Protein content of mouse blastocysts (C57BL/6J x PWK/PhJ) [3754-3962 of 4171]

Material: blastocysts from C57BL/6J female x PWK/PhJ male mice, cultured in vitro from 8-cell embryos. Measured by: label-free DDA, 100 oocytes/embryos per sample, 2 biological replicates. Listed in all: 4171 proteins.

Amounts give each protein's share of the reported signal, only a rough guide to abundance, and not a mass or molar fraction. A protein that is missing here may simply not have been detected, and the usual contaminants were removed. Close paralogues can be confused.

* Mief2 Mitochondrial dynamics protein MID49: 3.5 ppm
* Atpaf2 ATP synthase mitochondrial F1 complex assembly factor 2: 3.5 ppm, detected in 1 of 2
* Ptpra Receptor-type tyrosine-protein phosphatase alpha: 3.5 ppm, detected in 1 of 2
* Nol12 Nucleolar protein 12: 3.5 ppm, detected in 1 of 2
* Cdc16 Cell division cycle protein 16 homolog: 3.5 ppm, detected in 1 of 2
* Fcho2 F-BAR domain only protein 2: 3.5 ppm, detected in 1 of 2
* Washc1 WASH complex subunit 1: 3.5 ppm, detected in 1 of 2
* Tmed4 Transmembrane emp24 domain-containing protein 4: 3.5 ppm, detected in 1 of 2
* Myorg Myogenesis-regulating glycosidase: 3.5 ppm
* Rprd2 Regulation of nuclear pre-mRNA domain-containing protein 2: 3.5 ppm, detected in 1 of 2
* Ero1a ERO1-like protein alpha: 3.5 ppm, detected in 1 of 2
* Cpeb2/Cpeb3/Cpeb4 Cytoplasmic polyadenylation element-binding protein 2: 3.5 ppm, detected in 1 of 2
* FRRS1 Ferric-chelate reductase 1: 3.5 ppm, detected in 1 of 2
* Tti1 TELO2-interacting protein 1 homolog: 3.5 ppm, detected in 1 of 2
* Tbc1d10b TBC1 domain family member 10B: 3.5 ppm, detected in 1 of 2
* Scamp4 Secretory carrier-associated membrane protein 4: 3.5 ppm, detected in 1 of 2
* Top3b DNA topoisomerase 3-beta-1: 3.5 ppm, detected in 1 of 2
* Tmem59 Transmembrane protein 59: 3.5 ppm, detected in 1 of 2
* Tcl1a T-cell leukemia/lymphoma protein 1A: 3.5 ppm, detected in 1 of 2
* Ecd Protein ecdysoneless homolog: 3.5 ppm, detected in 1 of 2
* Derl1 Derlin-1: 3.5 ppm, detected in 1 of 2
* Timm10b Mitochondrial import inner membrane translocase subunit Tim10 B: 3.5 ppm, detected in 1 of 2
* Stx4 Syntaxin-4: 3.4 ppm, detected in 1 of 2
* Ntpcr Cancer-related nucleoside-triphosphatase homolog: 3.4 ppm, detected in 1 of 2
* Tdp1 Tyrosyl-DNA phosphodiesterase 1: 3.4 ppm, detected in 1 of 2
* Map1b Microtubule-associated protein 1B: 3.4 ppm, detected in 1 of 2
* Tmem126a Transmembrane protein 126A: 3.4 ppm, detected in 1 of 2
* Crip1 Cysteine-rich protein 1: 3.4 ppm, detected in 1 of 2
* Kdm3a Lysine-specific demethylase 3A: 3.4 ppm, detected in 1 of 2
* Thg1l Probable tRNA(His) guanylyltransferase: 3.4 ppm, detected in 1 of 2
* Trappc6b Trafficking protein particle complex subunit 6B: 3.4 ppm, detected in 1 of 2
* Rbm38/Rbm24 RNA-binding protein 38: 3.4 ppm, detected in 1 of 2
* Ndufaf5 Arginine-hydroxylase NDUFAF5, mitochondrial: 3.4 ppm, detected in 1 of 2
* Adam17 Disintegrin and metalloproteinase domain-containing protein 17: 3.4 ppm, detected in 1 of 2
* Proser2 Proline and serine-rich protein 2: 3.4 ppm, detected in 1 of 2
* Snip1 Smad nuclear-interacting protein 1: 3.4 ppm, detected in 1 of 2
* Casc3 Protein CASC3: 3.3 ppm, detected in 1 of 2
* Coil Coilin: 3.3 ppm, detected in 1 of 2
* Msi2 RNA-binding protein Musashi homolog 2: 3.3 ppm, detected in 1 of 2
* Acd Adrenocortical dysplasia protein: 3.3 ppm, detected in 1 of 2
* Odr4 Protein odr-4 homolog: 3.3 ppm, detected in 1 of 2
* Crb3 Protein crumbs homolog 3: 3.3 ppm, detected in 1 of 2
* Niban2 Protein Niban 2: 3.3 ppm, detected in 1 of 2
* Nucks1 Nuclear ubiquitous casein and cyclin-dependent kinase substrate 1: 3.3 ppm, detected in 1 of 2
* Tefm Transcription elongation factor, mitochondrial: 3.3 ppm, detected in 1 of 2
* Fdft1 Squalene synthase: 3.3 ppm, detected in 1 of 2
* Pdpr Pyruvate dehydrogenase phosphatase regulatory subunit, mitochondrial: 3.3 ppm, detected in 1 of 2
* Chka Choline kinase alpha: 3.3 ppm, detected in 1 of 2
* Wdr91 WD repeat-containing protein 91: 3.3 ppm, detected in 1 of 2
* Rnf14 E3 ubiquitin-protein ligase RNF14: 3.3 ppm, detected in 1 of 2
* Cdc20 Cell division cycle protein 20 homolog: 3.3 ppm, detected in 1 of 2
* Dok1 Docking protein 1: 3.3 ppm, detected in 1 of 2
* Churc1 Protein Churchill: 3.2 ppm, detected in 1 of 2
* Trim71 E3 ubiquitin-protein ligase TRIM71: 3.2 ppm, detected in 1 of 2
* Qtrt1 Queuine tRNA-ribosyltransferase catalytic subunit 1: 3.2 ppm, detected in 1 of 2
* Med29 Mediator of RNA polymerase II transcription subunit 29: 3.2 ppm, detected in 1 of 2
* Bspry B box and SPRY domain-containing protein: 3.2 ppm, detected in 1 of 2
* Zfp36l2 mRNA decay activator protein ZFP36L2: 3.2 ppm, detected in 1 of 2
* Q9D7E4 UPF0449 protein C19orf25 homolog: 3.2 ppm, detected in 1 of 2
* Paxip1 PAX-interacting protein 1: 3.2 ppm, detected in 1 of 2
* Zmym4 Zinc finger MYM-type protein 4: 3.2 ppm, detected in 1 of 2
* Mkln1 Muskelin: 3.2 ppm, detected in 1 of 2
* Gnaq Guanine nucleotide-binding protein G(q) subunit alpha: 3.2 ppm, detected in 1 of 2
* Cars2 Probable cysteine--tRNA ligase, mitochondrial: 3.2 ppm
* Tradd Tumor necrosis factor receptor type 1-associated DEATH domain protein: 3.2 ppm, detected in 1 of 2
* Focad Focadhesin: 3.2 ppm
* Gpkow G-patch domain and KOW motifs-containing protein: 3.2 ppm, detected in 1 of 2
* Sco2 Protein SCO2 homolog, mitochondrial: 3.2 ppm, detected in 1 of 2
* Dsn1 Kinetochore-associated protein DSN1 homolog: 3.1 ppm, detected in 1 of 2
* Fhod1 FH1/FH2 domain-containing protein 1: 3.1 ppm, detected in 1 of 2
* S100a10 Protein S100-A10: 3.1 ppm, detected in 1 of 2
* Timm17b Mitochondrial import inner membrane translocase subunit Tim17-B: 3.1 ppm, detected in 1 of 2
* Wiz Protein Wiz: 3.1 ppm
* Mtnd1 NADH-ubiquinone oxidoreductase chain 1: 3.1 ppm, detected in 1 of 2
* Jade1 Protein Jade-1: 3.1 ppm, detected in 1 of 2
* Lxn Latexin: 3.1 ppm, detected in 1 of 2
* Ak6 Adenylate kinase isoenzyme 6: 3.1 ppm, detected in 1 of 2
* Ears2 Nondiscriminating glutamyl-tRNA synthetase EARS2, mitochondrial: 3.1 ppm, detected in 1 of 2
* Morc2a ATPase MORC2A: 3.1 ppm, detected in 1 of 2
* Mtnd4 NADH-ubiquinone oxidoreductase chain 4: 3.1 ppm
* Pros1 Vitamin K-dependent protein S: 3.1 ppm, detected in 1 of 2
* Dhcr7 7-dehydrocholesterol reductase: 3 ppm, detected in 1 of 2
* Riok3 Serine/threonine-protein kinase RIO3: 3 ppm, detected in 1 of 2
* Trim27 Zinc finger protein RFP: 3 ppm, detected in 1 of 2
* Nemf Ribosome quality control complex subunit NEMF: 3 ppm, detected in 1 of 2
* Ecsit Evolutionarily conserved signaling intermediate in Toll pathway, mitochondrial: 3 ppm, detected in 1 of 2
* Zfp120/Znf431/Zfp2/… Zinc finger protein 120: 3 ppm, detected in 1 of 2
* Znf281 Zinc finger protein 281: 3 ppm, detected in 1 of 2
* Sik3 Serine/threonine-protein kinase SIK3: 3 ppm
* Bckdk Branched-chain alpha-ketoacid dehydrogenase kinase: 3 ppm, detected in 1 of 2
* Cenpv Centromere protein V: 3 ppm, detected in 1 of 2
* Gosr1 Golgi SNAP receptor complex member 1: 3 ppm, detected in 1 of 2
* Gtf3c2 General transcription factor 3C polypeptide 2: 2.9 ppm, detected in 1 of 2
* Ech1 Delta(3,5)-Delta(2,4)-dienoyl-CoA isomerase, mitochondrial: 2.9 ppm, detected in 1 of 2
* Ankrd13a Ankyrin repeat domain-containing protein 13A: 2.9 ppm, detected in 1 of 2
* Crcp DNA-directed RNA polymerase III subunit RPC9: 2.9 ppm
* Cic Protein capicua homolog: 2.9 ppm, detected in 1 of 2
* Zfand2b AN1-type zinc finger protein 2B: 2.9 ppm, detected in 1 of 2
* Drap1 Dr1-associated corepressor: 2.9 ppm, detected in 1 of 2
* Mtnd5 NADH-ubiquinone oxidoreductase chain 5: 2.9 ppm, detected in 1 of 2
* Vps41 Vacuolar protein sorting-associated protein 41 homolog: 2.9 ppm, detected in 1 of 2
* Gmnn Geminin: 2.9 ppm, detected in 1 of 2
* Oxnad1 Oxidoreductase NAD-binding domain-containing protein 1: 2.9 ppm, detected in 1 of 2
* Arnt Aryl hydrocarbon receptor nuclear translocator: 2.9 ppm, detected in 1 of 2
* Mospd2 Motile sperm domain-containing protein 2: 2.9 ppm, detected in 1 of 2
* Grb7 Growth factor receptor-bound protein 7: 2.8 ppm, detected in 1 of 2
* Tmtc3 Protein O-mannosyl-transferase TMTC3: 2.8 ppm, detected in 1 of 2
* Isg20l2 Interferon-stimulated 20 kDa exonuclease-like 2: 2.8 ppm, detected in 1 of 2
* Cog3 Conserved oligomeric Golgi complex subunit 3: 2.8 ppm, detected in 1 of 2
* Map3k4 Mitogen-activated protein kinase kinase kinase 4: 2.8 ppm, detected in 1 of 2
* Reep1 Receptor expression-enhancing protein 1: 2.8 ppm, detected in 1 of 2
* Dhx40 Probable ATP-dependent RNA helicase DHX40: 2.8 ppm
* Mapk8 Mitogen-activated protein kinase 8: 2.8 ppm, detected in 1 of 2
* Cd55 Complement decay-accelerating factor, GPI-anchored: 2.8 ppm, detected in 1 of 2
* Stx16 Syntaxin-16: 2.8 ppm, detected in 1 of 2
* Gspt2 Eukaryotic peptide chain release factor GTP-binding subunit ERF3B: 2.8 ppm, detected in 1 of 2
* Aar2 Protein AAR2 homolog: 2.8 ppm, detected in 1 of 2
* Actr5 Actin-related protein 5: 2.7 ppm, detected in 1 of 2
* R3hcc1 R3H and coiled-coil domain-containing protein 1: 2.7 ppm
* Med27 Mediator of RNA polymerase II transcription subunit 27: 2.7 ppm, detected in 1 of 2
* Khnyn Protein KHNYN: 2.7 ppm, detected in 1 of 2
* Ankrd28 Serine/threonine-protein phosphatase 6 regulatory ankyrin repeat subunit A: 2.7 ppm, detected in 1 of 2
* Rab12 Ras-related protein Rab-12: 2.7 ppm, detected in 1 of 2
* Vps18 Vacuolar protein sorting-associated protein 18 homolog: 2.7 ppm, detected in 1 of 2
* Trmt10c tRNA methyltransferase 10 homolog C: 2.7 ppm, detected in 1 of 2
* Rex1bd Required for excision 1-B domain-containing protein: 2.7 ppm, detected in 1 of 2
* Septin9 Septin-9: 2.7 ppm, detected in 1 of 2
* Slc15a2 Solute carrier family 15 member 2: 2.7 ppm, detected in 1 of 2
* Poglut1 Protein O-glucosyltransferase 1: 2.7 ppm, detected in 1 of 2
* Tbc1d17 TBC1 domain family member 17: 2.7 ppm, detected in 1 of 2
* Fbxo30 F-box only protein 30: 2.7 ppm, detected in 1 of 2
* Kif18b Kinesin-like protein KIF18B: 2.7 ppm, detected in 1 of 2
* Med16 Mediator of RNA polymerase II transcription subunit 16: 2.7 ppm, detected in 1 of 2
* Kdm5b Lysine-specific demethylase 5B: 2.7 ppm
* Riok1 Serine/threonine-protein kinase RIO1: 2.6 ppm, detected in 1 of 2
* Tars2 Threonine--tRNA ligase, mitochondrial: 2.6 ppm, detected in 1 of 2
* Itga5 Integrin alpha-5: 2.6 ppm, detected in 1 of 2
* Sec24a Protein transport protein Sec24A: 2.6 ppm, detected in 1 of 2
* Dck Deoxycytidine kinase: 2.6 ppm, detected in 1 of 2
* Tmem97 Sigma intracellular receptor 2: 2.6 ppm, detected in 1 of 2
* Txndc16 Thioredoxin domain-containing protein 16: 2.6 ppm, detected in 1 of 2
* Cecr2 Chromatin remodeling regulator CECR2: 2.6 ppm
* Tcn2 Transcobalamin-2: 2.6 ppm, detected in 1 of 2
* Ovca2 Esterase OVCA2: 2.6 ppm, detected in 1 of 2
* Tep1 Telomerase protein component 1: 2.6 ppm, detected in 1 of 2
* Usp47 Ubiquitin carboxyl-terminal hydrolase 47: 2.6 ppm, detected in 1 of 2
* Orc3 Origin recognition complex subunit 3: 2.6 ppm, detected in 1 of 2
* Lgals8 Galectin-8: 2.6 ppm, detected in 1 of 2
* Foxk1 Forkhead box protein K1: 2.5 ppm, detected in 1 of 2
* Kctd5 BTB/POZ domain-containing protein KCTD5: 2.5 ppm, detected in 1 of 2
* Surf2 Surfeit locus protein 2: 2.5 ppm, detected in 1 of 2
* Clic3 Chloride intracellular channel protein 3: 2.5 ppm, detected in 1 of 2
* H1.8 Histone H1.8: 2.5 ppm, detected in 1 of 2
* Orc4 Origin recognition complex subunit 4: 2.5 ppm, detected in 1 of 2
* Ppfia2 Liprin-alpha-2: 2.5 ppm, detected in 1 of 2
* Frmd8 FERM domain-containing protein 8: 2.5 ppm, detected in 1 of 2
* Smg8 Nonsense-mediated mRNA decay factor SMG8: 2.5 ppm, detected in 1 of 2
* Ift22 Intraflagellar transport protein 22 homolog: 2.5 ppm, detected in 1 of 2
* Nid2 Nidogen-2: 2.5 ppm, detected in 1 of 2
* Efr3a Protein EFR3 homolog A: 2.4 ppm, detected in 1 of 2
* Vps35l VPS35 endosomal protein-sorting factor-like: 2.4 ppm, detected in 1 of 2
* Pkn2 Serine/threonine-protein kinase N2: 2.4 ppm, detected in 1 of 2
* Fut11 GDP-fucose protein O-fucosyltransferase 4: 2.4 ppm, detected in 1 of 2
* Acad11 Acyl-CoA dehydrogenase family member 11: 2.4 ppm, detected in 1 of 2
* Shoc2 Leucine-rich repeat protein SHOC-2: 2.4 ppm, detected in 1 of 2
* Ndufaf6 NADH dehydrogenase (ubiquinone) complex I, assembly factor 6: 2.4 ppm, detected in 1 of 2
* Gtf2h2 General transcription factor IIH subunit 2: 2.4 ppm, detected in 1 of 2
* Tysnd1 Peroxisomal leader peptide-processing protease: 2.4 ppm, detected in 1 of 2
* Agpat1 1-acyl-sn-glycerol-3-phosphate acyltransferase alpha: 2.4 ppm, detected in 1 of 2
* Prcp Lysosomal Pro-X carboxypeptidase: 2.4 ppm, detected in 1 of 2
* Ctc1 CST complex subunit CTC1: 2.4 ppm, detected in 1 of 2
* Vkorc1l1 Vitamin K epoxide reductase complex subunit 1-like protein 1: 2.4 ppm, detected in 1 of 2
* Pals1 Protein PALS1: 2.4 ppm, detected in 1 of 2
* Ankmy2 Ankyrin repeat and MYND domain-containing protein 2: 2.4 ppm, detected in 1 of 2
* Tonsl Tonsoku-like protein: 2.4 ppm
* Cactin Splicing factor Cactin: 2.4 ppm, detected in 1 of 2
* Sntb2 Beta-2-syntrophin: 2.3 ppm, detected in 1 of 2
* Casp7 Caspase-7: 2.3 ppm, detected in 1 of 2
* Lss Lanosterol synthase: 2.3 ppm, detected in 1 of 2
* Ccdc127 Coiled-coil domain-containing protein 127: 2.3 ppm
* Ndufaf4 NADH dehydrogenase [ubiquinone] 1 alpha subcomplex assembly factor 4: 2.3 ppm, detected in 1 of 2
* Mastl Serine/threonine-protein kinase greatwall: 2.3 ppm, detected in 1 of 2
* Rcc1l RCC1-like G exchanging factor-like protein: 2.3 ppm, detected in 1 of 2
* Nme4 Nucleoside diphosphate kinase, mitochondrial: 2.3 ppm, detected in 1 of 2
* Knstrn Small kinetochore-associated protein: 2.3 ppm, detected in 1 of 2
* Atg13 Autophagy-related protein 13: 2.3 ppm, detected in 1 of 2
* Efnb1 Ephrin-B1: 2.3 ppm, detected in 1 of 2
* Cdkn2aipnl CDKN2AIP N-terminal-like protein: 2.3 ppm, detected in 1 of 2
* Slain2 SLAIN motif-containing protein 2: 2.3 ppm, detected in 1 of 2
* Cnih1 Protein cornichon homolog 1: 2.3 ppm, detected in 1 of 2
* Ccnh Cyclin-H: 2.3 ppm, detected in 1 of 2
* Cul4a Cullin-4A: 2.3 ppm, detected in 1 of 2
* Tnrc6b Trinucleotide repeat-containing gene 6B protein: 2.3 ppm, detected in 1 of 2
* Srek1 Splicing regulatory glutamine/lysine-rich protein 1: 2.3 ppm, detected in 1 of 2
* Clip2 CAP-Gly domain-containing linker protein 2: 2.3 ppm, detected in 1 of 2
* Ndufaf2 NADH dehydrogenase [ubiquinone] 1 alpha subcomplex assembly factor 2: 2.3 ppm, detected in 1 of 2
* Mtrr Methionine synthase reductase: 2.3 ppm, detected in 1 of 2
* Fars2 Phenylalanine--tRNA ligase, mitochondrial: 2.2 ppm, detected in 1 of 2
* Stk11ip Serine/threonine-protein kinase 11-interacting protein: 2.2 ppm
* Nde1/Ndel1 Nuclear distribution protein nudE homolog 1: 2.2 ppm, detected in 1 of 2
* Arfip2 Arfaptin-2: 2.2 ppm, detected in 1 of 2
* Ggact Gamma-glutamylaminecyclotransferase: 2.2 ppm, detected in 1 of 2
* Fgfr2 Fibroblast growth factor receptor 2: 2.2 ppm, detected in 1 of 2
* Sh3glb2 Endophilin-B2: 2.2 ppm
* Taf9/Taf9b Transcription initiation factor TFIID subunit 9: 2.2 ppm, detected in 1 of 2
* Acacb Acetyl-CoA carboxylase 2: 2.2 ppm, detected in 1 of 2
* Pigu GPI-anchor transamidase component PIGU: 2.2 ppm
* Fkbp9 Peptidyl-prolyl cis-trans isomerase FKBP9: 2.2 ppm, detected in 1 of 2
* Ppp1r14a Protein phosphatase 1 regulatory subunit 14A: 2.2 ppm, detected in 1 of 2